**GLYMA_03G068700 – Metal-dependent protein hydrolase in Glycine max**

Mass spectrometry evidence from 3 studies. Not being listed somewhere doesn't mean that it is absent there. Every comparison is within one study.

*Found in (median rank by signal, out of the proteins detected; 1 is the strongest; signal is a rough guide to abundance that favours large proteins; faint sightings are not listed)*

- leaf  rank 1000 of 7200 (1 study)
- alternative protein food  rank 1400 of 4300 (1 study)
- root  rank 3000 of 5500 (1 study)